# Pseudomonas putida argG (Argininosuccinate synthase)

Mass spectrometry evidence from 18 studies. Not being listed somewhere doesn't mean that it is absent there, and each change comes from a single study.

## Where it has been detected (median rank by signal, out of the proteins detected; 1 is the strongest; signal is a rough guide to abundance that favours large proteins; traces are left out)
- cultured cells; #81 of 2000 (17 studies, middle half 70 to 99)

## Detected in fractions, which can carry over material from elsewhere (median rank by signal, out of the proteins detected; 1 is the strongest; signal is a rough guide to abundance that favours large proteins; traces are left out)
- cultured cells, membranes; #110 of 2400 (1 study)

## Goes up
- isoprenol vs no isoprenol [Pseudomonas putida KT2440 strain HGL0638 cultured in M9 glucose medium]: 1.6× (n=3)
- isoprenol vs no isoprenol [Pseudomonas putida KT2440 strain HGL0640 cultured in M9 glucose medium]: 1.6× (n=3)